Drosophila melanogaster fs(1)Yb – Female sterile (1) Yb [Q9W4W2]

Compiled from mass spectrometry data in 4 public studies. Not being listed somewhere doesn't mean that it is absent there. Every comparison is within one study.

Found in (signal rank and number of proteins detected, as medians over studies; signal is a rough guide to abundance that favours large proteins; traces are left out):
* S2R+ cells	rank 1900 of 4200 (1 study)

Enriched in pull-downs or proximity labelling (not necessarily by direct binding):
* Shu-FLAG pull-down vs luciferase-FLAG pull-down [anti-FLAG pull-downs from Drosophila melanogaster OSCs expressing Shu-FLAG vs anti-FLAG pull-downs from Drosophila melanogaster OSCs expressing luciferase-FLAG]: 16× (n=3)
* UV crosslinked vs non-crosslinked [oligo-dT polyA+ RNA pull-downs from Drosophila S2 cells]: 3.2× (n=3)
* Cmb:GFP with GFP nanobody-TurboID vs flies without Cmb:GFP [streptavidin pull-downs from testes lysates of Drosophila expressing GFP nanobody-TurboID]: 2.2× (n=3)